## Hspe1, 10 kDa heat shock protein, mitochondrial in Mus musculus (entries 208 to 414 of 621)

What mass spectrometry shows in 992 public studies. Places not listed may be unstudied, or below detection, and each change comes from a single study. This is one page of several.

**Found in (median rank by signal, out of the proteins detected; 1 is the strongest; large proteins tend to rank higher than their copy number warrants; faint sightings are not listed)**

• peritoneal macrophages  no. 270 of 6800 (1 study)
• spleen T cells  no. 190 of 3300 (1 study)
• lymph node T cells  no. 280 of 7000 (1 study)
• Ba/F3 cells  no. 240 of 4900 (3 studies, 130 to 240)
• T cells  no. 240 of 5100 (4 studies, 77 to 380)
• nucleus accumbens  no. 140 of 1700 (4 studies, 60 to 210)
• forebrain  no. 240 of 4700 (2 studies, 99 to 370)
• cortex  no. 200 of 3400 (4 studies, 34 to 350)
• KP-1 cells  no. 210 of 3600 (1 study)
• lung  no. 250 of 5000 (21 studies, middle half 180 to 380)
• pancreatic cancer organoids  no. 250 of 5100 (1 study)
• heart infarct border zone  no. 190 of 2900 (1 study)
• bone marrow-derived dendritic cells (Mus musculus with Murine coronavirus)  no. 180 of 2600 (1 study)
• bone marrow-derived dendritic cells  no. 190 of 2900 (2 studies, 150 to 230)
• sciatic nerve  no. 290 of 6400 (5 studies, 210 to 1200)
• RAW264.7 cells (Mus musculus with Streptococcus suis)  no. 190 of 2800 (1 study)
• jejunum  no. 240 of 4500 (4 studies, 60 to 790)
• KPK cells  no. 220 of 3700 (1 study)
• pre-B cells  no. 200 of 3000 (2 studies, 52 to 350)
• rectus femoris muscle  no. 200 of 2700 (1 study)
• round spermatids  no. 300 of 6100 (2 studies, 270 to 320)
• bone marrow  no. 200 of 2600 (5 studies, 120 to 460)
• splenic CD4+ T cells  no. 160 of 1700 (1 study)
• glomeruli  no. 390 of 9700 (1 study)
• reticulocytes  no. 180 of 2000 (1 study)
• tibialis anterior muscle  no. 170 of 1900 (4 studies, 140 to 350)
• proximal colon  no. 310 of 5900 (1 study)
• gastrocnemius muscle  no. 210 of 2700 (7 studies, 97 to 310)
• LLC cells  no. 300 of 5500 (1 study)
• extensor digitorum longus muscle  no. 240 of 3400 (2 studies, 200 to 280)
• blood progenitor cells  no. 370 of 8300 (1 study)
• heart left ventricle  no. 210 of 2500 (8 studies, middle half 140 to 340)
• lung tumor-derived cells  no. 180 of 1800 (1 study)
• Hoxb8-derived neutrophils  no. 260 of 3900 (1 study)
• peritoneal mast cells  no. 290 of 4700 (1 study)
• pulmonary artery smooth muscle cells  no. 200 of 2200 (1 study)
• tail tendon  no. 200 of 2300 (1 study)
• B16 cells  no. 320 of 5600 (1 study)
• lineage-negative bone marrow cells  no. 280 of 4000 (1 study)
• submandibular gland  no. 270 of 3900 (1 study)
• N9 microglia  no. 350 of 6300 (1 study)
• ileum (Mus musculus with Schistosoma mansoni)  no. 150 of 1100 (1 study)
• cochlea  no. 160 of 1300 (1 study)
• cortical GFP-negative cells  no. 280 of 3900 (2 studies, 270 to 300)
• thalamus  no. 330 of 5200 (2 studies, 260 to 400)
• embryo head  no. 390 of 7400 (1 study)
• cecum  no. 300 of 4200 (1 study)
• skeletal muscle  no. 240 of 2800 (17 studies, middle half 150 to 270)
• distal colon  no. 360 of 6000 (1 study)
• visceral adipose tissue  no. 370 of 6300 (2 studies, 190 to 560)
• aorta  no. 250 of 2800 (6 studies, 66 to 340)
• cecal submucosal edema  no. 220 of 2100 (1 study)
• dorsal root ganglion  no. 440 of 7900 (3 studies, 250 to 670)
• Th2 cells  no. 420 of 7200 (2 studies, 300 to 550)
• retina  no. 280 of 3100 (15 studies, middle half 200 to 800)
• MC3T3 cells  no. 110 of 480 (1 study)
• aortic root  no. 250 of 2400 (1 study)
• back skin  no. 310 of 3600 (1 study)
• diaphragm  no. 400 of 6100 (1 study)
• preosteoclasts  no. 390 of 5600 (1 study)
• MIN6 cells  no. 390 of 5600 (2 studies, 150 to 630)
• γδT17 cells  no. 410 of 6100 (1 study)
• cardiomyocytes  no. 210 of 1600 (4 studies, 89 to 340)
• activated B cells  no. 460 of 7800 (2 studies, 120 to 790)
• blood basophils  no. 320 of 3700 (1 study)
• monocytic MDSCs  no. 230 of 1900 (1 study)
• cortico-hippocampal neurons  no. 330 of 3800 (1 study)
• muscle  no. 320 of 3500 (2 studies, 240 to 390)
• quadriceps muscle  no. 300 of 3100 (3 studies, 130 to 480)
• cardiac endothelial cells  no. 250 of 2100 (1 study)
• mammary tumor cells  no. 290 of 2800 (2 studies, 49 to 530)
• pericytes  no. 400 of 5000 (1 study)
• bone marrow neutrophils  no. 340 of 3700 (4 studies, 180 to 2500)
• ventral mesencephalon  no. 220 of 1500 (1 study)
• caudate putamen  no. 220 of 1500 (1 study)
• LSK hematopoietic stem and progenitor cells  no. 220 of 1500 (1 study)
• naive CD8+ T cells  no. 400 of 4700 (2 studies, 85 to 710)
• Hoxb8-FL cells  no. 300 of 2600 (1 study)
• medial forebrain bundle  no. 230 of 1500 (1 study)
• bone marrow stromal cells  no. 170 of 800 (1 study)
• spinal cord stem cell cultures  no. 440 of 4900 (1 study)
• heart endothelial cells  no. 180 of 820 (1 study)
• J774A.1 cells (Mus musculus with Mycobacterium smegmatis)  no. 120 of 390 (1 study)
• hematopoietic stem cells  no. 250 of 1500 (3 studies, 27 to 350)
• flexor digitorum brevis muscle  no. 260 of 1700 (1 study)
• alveolar macrophages  no. 410 of 4000 (1 study)
• induced regulatory T cells  no. 400 of 3800 (1 study)
• seminal vesicle  no. 160 of 560 (1 study)
• paw skin  no. 550 of 6900 (2 studies, 490 to 610)
• bone marrow monocytes  no. 440 of 4100 (1 study)
• alveolar type 2 cells  no. 420 of 3700 (1 study)
• AML cells  no. 520 of 5600 (1 study)
• triceps brachii muscle  no. 320 of 2000 (1 study)
• lymph node fibroblastic reticular cells  no. 380 of 2800 (1 study)
• bone marrow inflammatory monocytes  no. 600 of 6700 (1 study)
• lung tumor  no. 520 of 5000 (2 studies, 320 to 720)
• tenocytes  no. 580 of 6200 (1 study)
• skeletal muscle fibers  no. 300 of 1700 (2 studies, 180 to 420)
• kidney (Mus musculus with Mouse kidney parvovirus)  no. 340 of 2100 (1 study)
• hippocampal slice culture  no. 330 of 1800 (1 study)
• trachea  no. 280 of 1300 (1 study)
• olfactory bulb  no. 580 of 5200 (2 studies, 200 to 960)
• primary neurons  no. 580 of 5000 (2 studies, 160 to 1000)
• subcutaneous adipose tissue  no. 650 of 6200 (2 studies, 450 to 840)
• cortical astrocytes  no. 510 of 3900 (2 studies, 400 to 620)
• spinal cord macrophages  no. 760 of 8400 (1 study)
• skin  no. 430 of 2600 (4 studies, 160 to 610)
• MH22a cells  no. 690 of 6300 (1 study)
• somatosensory cortex  no. 140 of 250 (1 study)
• saliva  no. 460 of 2700 (1 study)
• intestinal crypts  no. 540 of 3800 (2 studies, 8 to 1100)
• superior mesenteric artery  no. 440 of 2400 (1 study)
• naive CD4+ T cells  no. 430 of 2300 (2 studies, 210 to 660)
• thoracic aorta  no. 600 of 4400 (2 studies, 340 to 860)
• ileum  no. 380 of 1600 (3 studies, 170 to 840)
• bone marrow myeloid cells  no. 160 of 300 (1 study)
• neural progenitor cells  no. 470 of 2400 (3 studies, 22 to 650)
• lung fibroblasts  no. 820 of 7100 (1 study)
• forepaw  no. 590 of 3500 (1 study)
• tendon  no. 550 of 3000 (2 studies, 210 to 890)
• cornea  no. 310 of 880 (1 study)
• liver sinusoidal endothelial cells  no. 860 of 6500 (1 study)
• embryonic heart ventricle  no. 240 of 500 (1 study)
• cornea (Mus musculus with Homo sapiens)  no. 320 of 830 (1 study)
• back skin dermis  no. 490 of 1900 (1 study)
• mammary xenograft tumor (Homo sapiens with Mus musculus)  no. 1000 of 8100 (1 study)
• muscle satellite cells  no. 600 of 2700 (1 study)
• myeloid-derived suppressor cells  no. 230 of 340 (1 study)
• lens fiber cells  no. 600 of 2300 (1 study)
• cortical neurons (Mus musculus with West Nile virus)  no. 890 of 4800 (1 study)
• T-cell blasts  no. 830 of 4100 (1 study)
• lung endothelial cells  no. 400 of 900 (1 study)
• skeletal muscle endothelial cells  no. 380 of 810 (1 study)
• cerebrospinal fluid  no. 600 of 1900 (4 studies, 300 to 1000)
• ear dermis  no. 630 of 2000 (1 study)
• dorsal root ganglion macrophages  no. 620 of 1900 (1 study)
• TtT/GF cells  no. 680 of 2000 (1 study)
• lacrimal gland  no. 590 of 1500 (1 study)
• bronchoalveolar lavage fluid  no. 680 of 1900 (2 studies, 490 to 860)
• periodontal ligament  no. 350 of 500 (1 study)
• blood plasma  no. 490 of 960 (3 studies, 490 to 840)
• blood myeloid cells  no. 1300 of 6000 (1 study)
• hepatocellular carcinoma tumor  no. 570 of 1100 (1 study)
• feces (microbial community with Mus musculus)  no. 490 of 750 (1 study)
• aortic arch  no. 800 of 1900 (2 studies, 500 to 1100)
• pancreatic ductal adenocarcinoma xenograft (Homo sapiens with Mus musculus)  no. 980 of 2800 (1 study)
• CLU177 cells  no. 1200 of 4100 (1 study)
• tear fluid  no. 680 of 1300 (2 studies, 400 to 960)
• peripheral nerve  no. 1000 of 2900 (1 study)
• cortical thymic epithelial cells  no. 1000 of 2900 (1 study)
• medial prefrontal cortex  no. 1100 of 2400 (1 study)
• podocytes  no. 1500 of 3500 (1 study)
• synovial fluid  no. 1200 of 2000 (1 study)
• hippocampal graft (Homo sapiens with Mus musculus)  no. 2300 of 7600 (1 study)
• cecal contents (microbial community with Mus musculus)  no. 1300 of 1800 (1 study)
• mesangial cells  no. 1800 of 3500 (1 study)
• glomerular endothelial cells  no. 1900 of 4000 (1 study)
• forebrain excitatory neurons  no. 2400 of 4700 (1 study)
• liver endothelial cells  no. 2300 of 4100 (1 study)
• colon (Mus musculus with Citrobacter rodentium)  no. 2900 of 4700 (1 study)

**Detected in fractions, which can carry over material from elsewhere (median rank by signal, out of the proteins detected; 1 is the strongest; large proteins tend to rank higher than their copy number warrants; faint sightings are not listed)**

• mesothelial cells, membranes  no. 2 of 6000 (1 study)
• small intestinal epithelial cells, membranes  no. 3 of 6400 (1 study)
• hepatic stellate cells, membranes  no. 10 of 3900 (1 study)
• primary hepatocytes, culture medium  no. 10 of 2900 (1 study)
• brown adipocytes, mitochondria  no. 12 of 3200 (1 study)
• RAW264.7 cells, extracellular vesicles  no. 8 of 930 (1 study)
• bone marrow, membranes  no. 25 of 8500 (1 study)
• brain, mitochondrial-derived vesicles  no. 6 of 330 (1 study)
• Neuro-2a cells, soluble fraction  no. 14 of 1300 (1 study)
• primary hepatocytes, insoluble fraction  no. 24 of 2200 (1 study)
• stem cells, chromatin  no. 36 of 4300 (1 study)
• kidney, nuclear extract  no. 49 of 7200 (1 study)
• iKras PDAC cells, OOPS organic phase  no. 34 of 2600 (1 study)
• C2C12 cells, cytoplasm  no. 68 of 6900 (1 study)
• kidney, mitochondria  no. 30 of 1100 (2 studies, 27 to 33)
• liver, nuclear extract  no. 78 of 6500 (1 study)
• brain, peptide fraction (molecular weight cut-off filtrate)  no. 25 of 630 (1 study)
• frontal cortex, synaptosomes  no. 57 of 3000 (1 study)
• liver, mitochondria  no. 43 of 1600 (9 studies, middle half 27 to 74)
• cortical neuron soma, soma  no. 88 of 5800 (1 study)
• kidney tubular epithelial cells, mitochondria  no. 44 of 1400 (1 study)
• brain, membranes  no. 62 of 2300 (2 studies, 38 to 87)
• cancer-associated fibroblasts, culture medium  no. 80 of 3400 (1 study)
• brain, mitochondria  no. 67 of 2400 (3 studies, 52 to 130)
• cerebellar neurons, axons  no. 47 of 1100 (1 study)
• liver, cytoplasm  no. 130 of 6600 (1 study)
• splenic dendritic cells, intracellular compartment  no. 60 of 1500 (1 study)
• striatum, synaptic mitochondria  no. 52 of 1000 (1 study)
• inferior colliculus, synaptosome-enriched P2 fraction  no. 120 of 4700 (1 study)
• striatum, synaptosomes  no. 110 of 4300 (2 studies, 110 to 120)
• small intestinal epithelial cells, cytosol  no. 120 of 4900 (1 study)
• embryonic stem cells, cytosol  no. 110 of 3300 (1 study)
• cortical neuron neurites, neurites  no. 130 of 4500 (1 study)
• brown adipose tissue, mitochondria  no. 66 of 1100 (6 studies, 43 to 120)
• cortical neurons, axons  no. 71 of 1100 (1 study)
• pancreatic cancer cell lines, culture medium  no. 56 of 650 (1 study)
• pancreas, soluble fraction  no. 140 of 4000 (1 study)
• Engelbreth-Holm-Swarm sarcoma, extracellular matrix  no. 91 of 1600 (1 study)
• hepatic stellate cells, cytosol  no. 130 of 3100 (1 study)
• bone marrow neutrophils, neutrophil extracellular traps (Mus musculus with SFTS virus)  no. 160 of 4200 (1 study)
• cytotoxic T cells, culture medium  no. 80 of 1000 (1 study)
• hippocampus, senile plaques  no. 40 of 250 (1 study)
• skeletal muscle, soluble fraction  no. 140 of 3100 (1 study)
• hippocampus, soluble fraction  no. 100 of 1500 (1 study)
• Melan-a cells, culture medium  no. 78 of 850 (1 study)
• Tm1 cells, culture medium  no. 82 of 940 (1 study)
• synaptosomes  no. 130 of 2300 (2 studies, 110 to 160)